**Negative-ion phospholipids in human subcutaneous adipocytes after GNB1 knockdown**

Preadipocytes from the abdominal subcutaneous fat of a single donor were differentiated into mature adipocytes over 14 days. From day 4 they received three rounds of siRNA against GNB1 or a non-targeting control. GNB1 encodes the beta-1 subunit of heterotrimeric G proteins, which transmit signals from G-protein-coupled receptors. Phosphatidylethanolamines, phosphatidylinositols and phosphatidylserines were profiled by reversed-phase LC-MS in negative-ion mode.

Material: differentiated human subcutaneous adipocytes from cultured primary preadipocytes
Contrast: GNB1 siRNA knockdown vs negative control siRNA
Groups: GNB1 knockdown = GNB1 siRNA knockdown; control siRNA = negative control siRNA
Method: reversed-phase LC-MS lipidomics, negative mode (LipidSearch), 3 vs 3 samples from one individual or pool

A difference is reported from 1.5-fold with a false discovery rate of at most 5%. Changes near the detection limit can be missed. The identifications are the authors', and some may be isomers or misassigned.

Of 34 compounds compared, 1 was higher and none lower in “GNB1 knockdown” than in “control siRNA”.

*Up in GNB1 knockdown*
PI 18:0_22:5	2.1x, 3/3 agree

One species, a stearoyl-docosapentaenoyl phosphatidylinositol, rose. Phosphatidylinositol is the precursor of the phosphoinositides used in receptor-triggered signalling. The cells came from one donor, and siRNA off-target effects cannot be ruled out.